**gpr37l1b, G protein-coupled receptor 37-like 1b, Danio rerio**

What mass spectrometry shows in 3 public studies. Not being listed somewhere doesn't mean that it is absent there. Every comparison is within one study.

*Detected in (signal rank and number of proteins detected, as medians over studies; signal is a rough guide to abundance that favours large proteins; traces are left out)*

telencephalon; rank 320 of 700 (1 study)
medulla oblongata; rank 310 of 580 (1 study)
tectum and habenula; rank 370 of 720 (1 study)
eye; rank 750 of 2700 (1 study)
larva; rank 3800 of 6000 (1 study)